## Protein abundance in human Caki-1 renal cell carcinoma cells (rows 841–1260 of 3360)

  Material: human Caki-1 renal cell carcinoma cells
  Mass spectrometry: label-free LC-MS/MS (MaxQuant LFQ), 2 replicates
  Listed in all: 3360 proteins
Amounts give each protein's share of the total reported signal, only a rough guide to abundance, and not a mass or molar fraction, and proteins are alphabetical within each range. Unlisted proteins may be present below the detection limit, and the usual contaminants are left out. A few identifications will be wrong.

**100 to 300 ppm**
gene	protein
ABCF1	ATP-binding cassette sub-family F member 1
ABCF2	ATP-binding cassette sub-family F member 2
ACADVL	Very long-chain specific acyl-CoA dehydrogenase, mitochondrial
ACAT1	Acetyl-CoA acetyltransferase, mitochondrial
ACAT2	Acetyl-CoA acetyltransferase, cytosolic
ACBD3	Golgi resident protein GCP60
ACIN1	Apoptotic chromatin condensation inducer in the nucleus
ACP1	Low molecular weight phosphotyrosine protein phosphatase
ACTL6A/ACTL6B	Actin-like protein 6A
ADSL	Adenylosuccinate lyase
AHSA1	Activator of 90 kDa heat shock protein ATPase homolog 1
AIMP2	Aminoacyl tRNA synthase complex-interacting multifunctional protein 2
ALDH9A1	4-trimethylaminobutyraldehyde dehydrogenase
ANP32B	Acidic leucine-rich nuclear phosphoprotein 32 family member B
AP1G1	AP-1 complex subunit gamma-1
ARMC9	LisH domain-containing protein ARMC9
ARPC1A	Actin-related protein 2/3 complex subunit 1A
ATAD3A/ATAD3C	ATPase family AAA domain-containing protein 3A
ATP1B1	Sodium/potassium-transporting ATPase subunit beta-1
ATP5F1C	ATP synthase F(1) complex subunit gamma, mitochondrial
ATP5PB	ATP synthase peripheral stalk subunit b, mitochondrial
BAG3	BAG family molecular chaperone regulator 3
BAG6	Large proline-rich protein BAG6
BCLAF1	Bcl-2-associated transcription factor 1
BPNT1	3'(2'),5'-bisphosphate nucleotidase 1
CAVIN2	Caveolae-associated protein 2
CCAR1	Cell division cycle and apoptosis regulator protein 1
CCAR2	Cell cycle and apoptosis regulator protein 2
CD2AP	CD2-associated protein
CDC5L	Cell division cycle 5-like protein
CHCHD2/CHCHD2P9	Coiled-coil-helix-coiled-coil-helix domain-containing protein 2
CHCHD3	MICOS complex subunit MIC19
CIAO1	Probable cytosolic iron-sulfur protein assembly protein CIAO1
CKS1B	Cyclin-dependent kinases regulatory subunit 1
CLINT1	Clathrin interactor 1
CMPK1	UMP-CMP kinase
CNN3	Calponin-3
COL1A1	Collagen alpha-1(I) chain
COLGALT1	Procollagen galactosyltransferase 1
COX5B	Cytochrome c oxidase subunit 5B, mitochondrial
COX6B1	Cytochrome c oxidase subunit 6B1
CPSF6	Cleavage and polyadenylation specificity factor subunit 6
CRTAP	Cartilage-associated protein
CSNK2A2	Casein kinase II subunit alpha'
CSNK2B	Casein kinase II subunit beta
CYB5R3	NADH-cytochrome b5 reductase 3
CYFIP1	Cytoplasmic FMR1-interacting protein 1
CYRIB	CYFIP-related Rac1 interactor B
DDOST	Dolichyl-diphosphooligosaccharide--protein glycosyltransferase 48 kDa subunit
DDX47	Probable ATP-dependent RNA helicase DDX47
DHCR24	Delta(24)-sterol reductase
DIAPH1	Protein diaphanous homolog 1
DKC1	H/ACA ribonucleoprotein complex subunit DKC1
DNMT1	DNA (cytosine-5)-methyltransferase 1
DPP3	Dipeptidyl peptidase 3
DTYMK	Thymidylate kinase
EDC4	Enhancer of mRNA-decapping protein 4
EEA1	Early endosome antigen 1
EHD2	EH domain-containing protein 2
EIF1	Eukaryotic translation initiation factor 1
EIF3J	Eukaryotic translation initiation factor 3 subunit J
ENAH/EVL	Protein enabled homolog
ESYT1	Extended synaptotagmin-1
FARSA	Phenylalanine--tRNA ligase alpha subunit
FDPS	Farnesyl pyrophosphate synthase
FEN1	Flap endonuclease 1
GBF1	Golgi-specific brefeldin A-resistance guanine nucleotide exchange factor 1
GNB2	Guanine nucleotide-binding protein G(I)/G(S)/G(T) subunit beta-2
GNPDA1	Glucosamine-6-phosphate deaminase 1
GRB2	Growth factor receptor-bound protein 2
GRSF1	G-rich sequence factor 1
GSR	Glutathione reductase, mitochondrial
GTF2F2	General transcription factor IIF subunit 2
GTPBP4	GTP-binding protein 4
H2AC6/H2AC25/H2AC4/…	Histone H2A type 1-C
HAT1	Histone acetyltransferase type B catalytic subunit
HDAC2	Histone deacetylase 2
HEATR1	HEAT repeat-containing protein 1
HNRNPH2	Heterogeneous nuclear ribonucleoprotein H2
HSPBP1	Hsp70-binding protein 1
IDE	Insulin-degrading enzyme
IGF2BP3	Insulin-like growth factor 2 mRNA-binding protein 3
ILK	Scaffold protein ILK
IMPA1	Inositol monophosphatase 1
ITGAV	Integrin alpha-V
LONP1	Lon protease homolog, mitochondrial
LPP	Lipoma-preferred partner
LRRC47	Leucine-rich repeat-containing protein 47
M6PR	Cation-dependent mannose-6-phosphate receptor
MACF1	Microtubule-actin cross-linking factor 1, isoforms 1/2/3/4/5
MAP2K1	Dual specificity mitogen-activated protein kinase kinase 1
MAT2B	Methionine adenosyltransferase 2 subunit beta
MRTO4	mRNA turnover protein 4 homolog
MTCH2	Mitochondrial carrier homolog 2
MTHFD1L	Monofunctional C1-tetrahydrofolate synthase, mitochondrial
MYDGF	Myeloid-derived growth factor
NAA10/NAA11	N-alpha-acetyltransferase 10
NAT10	RNA cytidine acetyltransferase
NCAPD2	Condensin complex subunit 1
NDUFA5	NADH dehydrogenase [ubiquinone] 1 alpha subcomplex subunit 5
NDUFS1	NADH-ubiquinone oxidoreductase 75 kDa subunit, mitochondrial
NHERF1	Na(+)/H(+) exchange regulatory cofactor NHE-RF1
NIBAN2	Protein Niban 2
NMT1	Glycylpeptide N-tetradecanoyltransferase 1
NRDC	Nardilysin
NSF	Vesicle-fusing ATPase
NUP155	Nuclear pore complex protein Nup155
P3H2	Prolyl 3-hydroxylase 2
P4HA1	Prolyl 4-hydroxylase subunit alpha-1
PACSIN2	Protein kinase C and casein kinase substrate in neurons protein 2
PAFAH1B1	Platelet-activating factor acetylhydrolase IB subunit beta
PALLD	Palladin
PDHB	Pyruvate dehydrogenase E1 component subunit beta, mitochondrial
PDLIM5	PDZ and LIM domain protein 5
PDLIM7	PDZ and LIM domain protein 7
PEA15	Astrocytic phosphoprotein PEA-15
PFDN1	Prefoldin subunit 1
PFKM	ATP-dependent 6-phosphofructokinase, muscle type
PGLS	6-phosphogluconolactonase
PGM2	Phosphopentomutase
PITPNB	Phosphatidylinositol transfer protein beta isoform
PML	Protein PML
PPAT	Amidophosphoribosyltransferase
PPP1R12A/PPP1R12B	Protein phosphatase 1 regulatory subunit 12A
PRDX5	Peroxiredoxin-5, mitochondrial
PRKAR1A	cAMP-dependent protein kinase type I-alpha regulatory subunit
PRKCD/PRKCQ	Protein kinase C delta type
PRMT5	Protein arginine N-methyltransferase 5
PRRC2C	Protein PRRC2C
PSMB3	Proteasome subunit beta type-3
PSMB4	Proteasome subunit beta type-4
PSMD10	26S proteasome non-ATPase regulatory subunit 10
PSMD9	26S proteasome non-ATPase regulatory subunit 9
PSME2	Proteasome activator complex subunit 2
PSPC1	Paraspeckle component 1
RAE1	mRNA export factor RAE1
RBM4	RNA-binding protein 4
RBMS2	RNA-binding motif, single-stranded-interacting protein 2
RPL26	Large ribosomal subunit protein uL24
RPS6KA1/RPS6KA2/MAST3/…	Ribosomal protein S6 kinase alpha-1
RTRAF	RNA transcription, translation and transport factor protein
S100A1	Protein S100-A1
SAFB	Scaffold attachment factor B1
SART3	Spliceosome associated factor 3, U4/U6 recycling protein
SCIN	Scinderin
SCRN1	Secernin-1
SDF4	45 kDa calcium-binding protein
SEC22B	Vesicle-trafficking protein SEC22b
SEC23IP	SEC23-interacting protein
SEC24C	Protein transport protein Sec24C
SEPTIN10	Septin-10
SERPINB6	Serpin B6
SF1	Splicing factor 1
SF3B4	Splicing factor 3B subunit 4
SLC16A1	Monocarboxylate transporter 1
SMAP	Small acidic protein
SMC2	Structural maintenance of chromosomes protein 2
SMC4	Structural maintenance of chromosomes protein 4
SMS	Spermine synthase
SNRNP40	U5 small nuclear ribonucleoprotein 40 kDa protein
SNRPA1	U2 small nuclear ribonucleoprotein A'
SNRPC	U1 small nuclear ribonucleoprotein C
SNRPE	Small nuclear ribonucleoprotein E
SPAG9/MAPK8IP3	C-Jun-amino-terminal kinase-interacting protein 4
SRI	Sorcin
SRM	Spermidine synthase
SRP72	Signal recognition particle subunit SRP72
SRP9	Signal recognition particle 9 kDa protein
STAT3	Signal transducer and activator of transcription 3
STAU1	Double-stranded RNA-binding protein Staufen homolog 1
SUPT5H	Transcription elongation factor SPT5
SVIL	Supervillin
SWAP70	Switch-associated protein 70
TARDBP	TAR DNA-binding protein 43
TCEA1/TCEA2	Transcription elongation factor A protein 1
TCERG1/TCERG1L	Transcription elongation regulator 1
TFAM	Transcription factor A, mitochondrial
TJP1	Tight junction protein 1
TK1	Thymidine kinase, cytosolic
TMOD3/TMOD1	Tropomodulin-3
TMX1	Thioredoxin-related transmembrane protein 1
TOMM34	Mitochondrial import receptor subunit TOM34
TOMM40	Mitochondrial import receptor subunit TOM40 homolog
TOP1	DNA topoisomerase 1
TRMT112	Multifunctional methyltransferase subunit TRM112-like protein
TSN	Translin
TUBA4A	Tubulin alpha-4A chain
TWF2	Twinfilin-2
TXLNA	Alpha-taxilin
TXNDC12	Thioredoxin domain-containing protein 12
UAP1	UDP-N-acetylhexosamine pyrophosphorylase
UBA6	Ubiquitin-like modifier-activating enzyme 6
UBE2I	SUMO-conjugating enzyme UBC9
UBE2L3	Ubiquitin-conjugating enzyme E2 L3
UBE2M	NEDD8-conjugating enzyme Ubc12
UMPS	Uridine 5'-monophosphate synthase
USO1/DENND4C	General vesicular transport factor p115
VAMP3	Vesicle-associated membrane protein 3
VAPA	Vesicle-associated membrane protein-associated protein A
WDR43	WD repeat-containing protein 43
XRN2	5'-3' exoribonuclease 2
ZNF207	BUB3-interacting and GLEBS motif-containing protein ZNF207

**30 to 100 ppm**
gene	protein name
ACAA2	3-ketoacyl-CoA thiolase, mitochondrial
ACADM	Medium-chain specific acyl-CoA dehydrogenase, mitochondrial
ACO2	Aconitate hydratase, mitochondrial
ADRM1	Proteasomal ubiquitin receptor ADRM1
AKR7A2/AKR7L/AKR7A3	Aflatoxin B1 aldehyde reductase member 2
AP2A1	AP-2 complex subunit alpha-1
AP2M1	AP-2 complex subunit mu
APEH	Acylamino-acid-releasing enzyme
API5	Apoptosis inhibitor 5
ARL1	ADP-ribosylation factor-like protein 1
ARL8B	ADP-ribosylation factor-like protein 8B
ASNS	Asparagine synthetase [glutamine-hydrolyzing]
ATG7	Ubiquitin-like modifier-activating enzyme ATG7
ATP1B3	Sodium/potassium-transporting ATPase subunit beta-3
ATP5F1D	ATP synthase F(1) complex subunit delta, mitochondrial
ATP5PF	ATP synthase peripheral stalk subunit F6, mitochondrial
ATP6V1B2/ATP6V1B1	V-type proton ATPase subunit B, brain isoform
B2M	Beta-2-microglobulin
BCAT1	Branched-chain-amino-acid aminotransferase, cytosolic
BLVRB	Flavin reductase (NADPH)
BZW1	eIF5-mimic protein 2
CARS1	Cysteine--tRNA ligase, cytoplasmic
CAT	Catalase
CBX1	Chromobox protein homolog 1
CCDC47	PAT complex subunit CCDC47
CD70	CD70 antigen
CELF1	CUGBP Elav-like family member 1
CEP170/CEP170P1	Centrosomal protein of 170 kDa
CFL2	Cofilin-2
CHMP4B	Charged multivesicular body protein 4b
CLUH	Clustered mitochondria protein homolog
COPS3	COP9 signalosome complex subunit 3
COPS4	COP9 signalosome complex subunit 4
COPZ1	Coatomer subunit zeta-1
COX17	Cytochrome c oxidase copper chaperone
CPNE1	Copine-1
CTBP2	C-terminal-binding protein 2
CTSB	Cathepsin B
CUL1	Cullin-1
CUL2	Cullin-2
DCTPP1	dCTP pyrophosphatase 1
DDX27	Probable ATP-dependent RNA helicase DDX27
DENR	Density-regulated protein
DHFR/DHFR2	Dihydrofolate reductase
DLST	Dihydrolipoyllysine-residue succinyltransferase component of 2-oxoglutarate dehydrogenase complex, mitochondrial
DNAJB1	DnaJ homolog subfamily B member 1
DNAJC7	DnaJ homolog subfamily C member 7
DNAJC8	DnaJ homolog subfamily C member 8
DNAJC9	DnaJ homolog subfamily C member 9
DSG2	Desmoglein-2
DYNC1I2	Cytoplasmic dynein 1 intermediate chain 2
DYNLRB1/DYNLRB2	Dynein light chain roadblock-type 1
EBNA1BP2	Probable rRNA-processing protein EBP2
EIF1AX	Eukaryotic translation initiation factor 1A, X-chromosomal
EIF4E	Eukaryotic translation initiation factor 4E
ERO1A	ERO1-like protein alpha
FLNC	Filamin-C
GBE1	1,4-alpha-glucan-branching enzyme
GEMIN5	Gem-associated protein 5
GET3	ATPase GET3
GFM1	Elongation factor G, mitochondrial
GFRA1	GDNF family receptor alpha-1
GGCT	Gamma-glutamylcyclotransferase
GNAI3/GNAO1/GNAT1/…	Guanine nucleotide-binding protein G(i) subunit alpha-3
GNG12	Guanine nucleotide-binding protein G(I)/G(S)/G(O) subunit gamma-12
GNS	N-acetylglucosamine-6-sulfatase
GRN	Progranulin
GSN/DNAI7	Gelsolin
GTF2F1	General transcription factor IIF subunit 1
GTF2I/GTF2IRD2/GTF2IRD2B	General transcription factor II-I
HCFC1	Host cell factor 1
HDAC1	Histone deacetylase 1
HEBP1	Heme-binding protein 1
HEXA	Beta-hexosaminidase subunit alpha
HEXIM1	Protein HEXIM1
HKDC1	Hexokinase HKDC1
HMGB3	High mobility group protein B3
HMOX2	Heme oxygenase 2
HSD17B4	Peroxisomal multifunctional enzyme type 2
HSPA4L	Heat shock 70 kDa protein 4L
HUWE1	E3 ubiquitin-protein ligase HUWE1
ICAM1	Intercellular adhesion molecule 1
IDH1	Isocitrate dehydrogenase [NADP] cytoplasmic
IDH3A	Isocitrate dehydrogenase [NAD] subunit alpha, mitochondrial
IPO9	Importin-9
JUP	Junction plakoglobin
KLC1	Kinesin light chain 1
LACTB2	Endoribonuclease LACTB2
LGALS3	Galectin-3
LGALS3BP	Galectin-3-binding protein
LIG1	DNA ligase 1
LMAN2	Vesicular integral-membrane protein VIP36
LRPAP1	Alpha-2-macroglobulin receptor-associated protein
LYAR	Cell growth-regulating nucleolar protein
LYPLA1	Acyl-protein thioesterase 1
MAPK1	Mitogen-activated protein kinase 1
MCTS1	Malignant T-cell-amplified sequence 1
MOB1A	MOB kinase activator 1A
MSH2	DNA mismatch repair protein Msh2
MSH6	DNA mismatch repair protein Msh6
MTAP	S-methyl-5'-thioadenosine phosphorylase
MTHFD2	Bifunctional methylenetetrahydrofolate dehydrogenase/cyclohydrolase, mitochondrial
MYBBP1A	Myb-binding protein 1A
MYG1	MYG1 exonuclease
MYO1B/MYO1A	Unconventional myosin-Ib
NAA50	N-alpha-acetyltransferase 50
NAE1	NEDD8-activating enzyme E1 regulatory subunit
NANS	N-acetylneuraminate-9-phosphate synthase
NIP7	60S ribosome subunit biogenesis protein NIP7 homolog
NIT2	Omega-amidase NIT2
NMD3	60S ribosomal export protein NMD3
NOC2L	Nucleolar complex protein 2 homolog
NOC3L	Nucleolar complex protein 3 homolog
NOMO2/NOMO3	BOS complex subunit NOMO2
NPLOC4	Nuclear protein localization protein 4 homolog
NT5E	5'-nucleotidase
NUDCD1	NudC domain-containing protein 1
PABPN1/BCL2L2/PABPN1L	Polyadenylate-binding protein 2
PAFAH1B3	Platelet-activating factor acetylhydrolase IB subunit alpha1
PDCD6	Programmed cell death protein 6
PDXK	Pyridoxal kinase
PEPD	Xaa-Pro dipeptidase
PES1	Pescadillo homolog
PFDN6	Prefoldin subunit 6
PGRMC1	Membrane-associated progesterone receptor component 1
PHF5A	PHD finger-like domain-containing protein 5A
PHF6	PHD finger protein 6
PITRM1	Presequence protease, mitochondrial
PLOD1	Procollagen-lysine,2-oxoglutarate 5-dioxygenase 1
PNN	Pinin
PNPT1	Polyribonucleotide nucleotidyltransferase 1, mitochondrial
POLR2B	DNA-directed RNA polymerase II subunit RPB2
POLR2H	DNA-directed RNA polymerases I, II, and III subunit RPABC3
PPIH	Peptidyl-prolyl cis-trans isomerase H
PPP1CB	Serine/threonine-protein phosphatase PP1-beta catalytic subunit
PPP1R14B	Protein phosphatase 1 regulatory subunit 14B
PPP5C	Serine/threonine-protein phosphatase 5
PRKCA/PRKCB/PRKCG	Protein kinase C alpha type
PRPF6	Pre-mRNA-processing factor 6
PSMD5	26S proteasome non-ATPase regulatory subunit 5
PTER	N-acetyltaurine hydrolase
PTPN1	Tyrosine-protein phosphatase non-receptor type 1
PWP1	Periodic tryptophan protein 1 homolog
QDPR	Dihydropteridine reductase
RAB18	Ras-related protein Rab-18
RAB21	Ras-related protein Rab-21
RANBP3	Ran-binding protein 3
RBM12	RNA-binding protein 12
RBM25	RNA-binding protein 25
RDX	Radixin
RHEB	GTP-binding protein Rheb
RIC8A/RIC8B	Chaperone Ric-8A
RNPS1	RNA-binding protein with serine-rich domain 1
ROCK2	Rho-associated protein kinase 2
RRM2	Ribonucleoside-diphosphate reductase subunit M2
RRP12	RRP12-like protein
RRP1B	Ribosomal RNA processing protein 1 homolog B
SCAMP3	Secretory carrier-associated membrane protein 3
SEC23B	Protein transport protein Sec23B
SEPTIN8	Septin-8
SERPINB1/SERPINI2	Leukocyte elastase inhibitor
SF3B5	Splicing factor 3B subunit 5
SF3B6	Splicing factor 3B subunit 6
SGTA	Small glutamine-rich tetratricopeptide repeat-containing protein alpha
SH3GL1/SH3GL2	Endophilin-A2
SHMT1	Serine hydroxymethyltransferase, cytosolic
SKIC8	Superkiller complex protein 8
SLC25A6	ADP/ATP translocase 3
SMARCA5	SWI/SNF-related matrix-associated actin-dependent regulator of chromatin subfamily A member 5
SMC1A	Structural maintenance of chromosomes protein 1A
SNRPA	U1 small nuclear ribonucleoprotein A
SORD	Sorbitol dehydrogenase
SPARC	SPARC
SRP14	Signal recognition particle 14 kDa protein
SRP68	Signal recognition particle subunit SRP68
SRSF11	Serine/arginine-rich splicing factor 11
SRSF5	Serine/arginine-rich splicing factor 5
SSR4	Translocon-associated protein subunit delta
STK24	Serine/threonine-protein kinase 24
SUCLG2	Succinate--CoA ligase [GDP-forming] subunit beta, mitochondrial
SUMO1	Small ubiquitin-related modifier 1
TAF15	TATA-binding protein-associated factor 2N
TAX1BP3	Tax1-binding protein 3
TBCD	Tubulin-specific chaperone D
TBL3	Transducin beta-like protein 3
TCOF1	Treacle protein
TIMM13	Mitochondrial import inner membrane translocase subunit Tim13
TJP2	Tight junction protein 2
TM9SF2	Transmembrane 9 superfamily member 2
TM9SF3	Transmembrane 9 superfamily member 3
TMED10	Transmembrane emp24 domain-containing protein 10
TMED9	Transmembrane emp24 domain-containing protein 9
TMEM43	Transmembrane protein 43
TNKS1BP1	182 kDa tankyrase-1-binding protein
TNPO3	Transportin-3
TOMM22	Mitochondrial import receptor subunit TOM22 homolog
TOMM70	Mitochondrial import receptor subunit TOM70
TOP2A	DNA topoisomerase 2-alpha
TPD52	Tumor protein D52
TPP2	Tripeptidyl-peptidase 2
TSFM	Elongation factor Ts, mitochondrial
TSPAN14	Tetraspanin-14
TTC1	Tetratricopeptide repeat protein 1
TTLL12	Tubulin--tyrosine ligase-like protein 12
UBE2C	Ubiquitin-conjugating enzyme E2 C
UBQLN1	Ubiquilin-1
UBTF	Nucleolar transcription factor 1
UFD1	Ubiquitin recognition factor in ER-associated degradation protein 1
USP10	Ubiquitin carboxyl-terminal hydrolase 10
USP7	Ubiquitin carboxyl-terminal hydrolase 7
UTRN	Utrophin
VBP1	Prefoldin subunit 3
VPS29	Vacuolar protein sorting-associated protein 29
VTA1	Vacuolar protein sorting-associated protein VTA1 homolog
WDR77	Methylosome protein WDR77
XPOT	Exportin-T
ZC3HAV1	Zinc finger CCCH-type antiviral protein 1
ZFR	Zinc finger RNA-binding protein